Title: CHLRE_01g032150v5 Uncharacterized protein in Chlamydomonas reinhardtii

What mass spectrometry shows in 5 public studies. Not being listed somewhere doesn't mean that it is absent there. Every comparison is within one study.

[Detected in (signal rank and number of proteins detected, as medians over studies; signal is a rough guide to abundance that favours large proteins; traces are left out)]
  cultured cells [no. 3400 of 7100 (3 studies, 2100 to 6000)]

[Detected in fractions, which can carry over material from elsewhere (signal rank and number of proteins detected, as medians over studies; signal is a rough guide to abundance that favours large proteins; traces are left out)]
  cultured cells, cilia [no. 210 of 820 (1 study)]
  cilia [no. 280 of 1100 (1 study)]